**Amuc_1833 (L-fucose transporter), Akkermansia muciniphila**

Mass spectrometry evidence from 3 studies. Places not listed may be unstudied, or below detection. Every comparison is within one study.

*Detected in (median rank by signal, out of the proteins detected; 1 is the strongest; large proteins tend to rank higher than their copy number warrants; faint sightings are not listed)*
- cultured cells | rank 540 of 1100 (2 studies, 410 to 660)
- feces (Mus musculus with Bacteroides caecimuris with Akkermansia muciniphila) | rank 2400 of 3900 (1 study)

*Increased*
- added Akkermansia muciniphila vs Bacteroides caecimuris alone, in control mice — feces of gnotobiotic mice colonized with Bacteroides caecimuris — quantified only in wild type, +Akkermansia (n=6)